== Putative immunodominant antigen (C4B63_52g40) in Trypanosoma cruzi ==

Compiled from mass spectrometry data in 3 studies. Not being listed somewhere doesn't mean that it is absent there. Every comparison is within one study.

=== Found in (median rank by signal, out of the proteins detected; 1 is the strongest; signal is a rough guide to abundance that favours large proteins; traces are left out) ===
- cultured cells (Trypanosoma cruzi with Rattus norvegicus): no. 470 of 3100 (1 study)
- cultured cells: no. 780 of 3200 (1 study)
- trypomastigotes: no. 1000 of 2300 (1 study)

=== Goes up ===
- Trypanosoma cruzi Sylvio X10 amastigotes purified from infected H9-C2 cardiomyocyte cultures vs Trypanosoma cruzi Sylvio X10 epimastigotes from axenic culture; amastigotes vs epimastigotes: 1.9× (n=4)
- Trypanosoma cruzi Sylvio X10 cell culture-derived trypomastigotes from infected H9-C2 cardiomyocyte cultures vs Trypanosoma cruzi Sylvio X10 epimastigotes from axenic culture; cell-derived trypomastigotes vs epimastigotes: 1.5× (n=4)

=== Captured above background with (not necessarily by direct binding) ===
- anti-GFP pull-downs from Trypanosoma cruzi Dm28c epimastigote cells; ALPH1-GFP pull-down vs GFP alone: 8.4× (n=3)
- anti-GFP pull-downs from cytoplasmic lysates of Trypanosoma cruzi Dm28c epimastigotes; XRNA-GFP pull-down vs GFP alone: quantified only in XRNA bait (n=3)
- anti-GFP pull-downs from cytoplasmic lysates of Trypanosoma cruzi Dm28c epimastigotes; XRNA-GFP pull-down vs GFP alone, both in heat-shocked cells: quantified only in XRNA bait heat shock (n=3)